== CL 78:9 ==

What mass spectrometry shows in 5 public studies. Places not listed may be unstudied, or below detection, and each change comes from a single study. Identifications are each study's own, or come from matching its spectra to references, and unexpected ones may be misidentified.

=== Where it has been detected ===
A375 cells (Homo sapiens); 1 study
RCC4 cells (Homo sapiens); 1 study
sciatic nerve (Mus musculus); 1 study
kidney (Mus musculus); 1 study

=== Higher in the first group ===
human A375 melanoma cells | vemurafenib-resistant vs parental | 1.8-fold (n=4)
left supraspinatus muscle of rats | 10 days after rotator cuff tear vs before tear | 1.9-fold (n=5)
left supraspinatus muscle of rats | 30 days after rotator cuff tear vs before tear | 2.6-fold (n=5)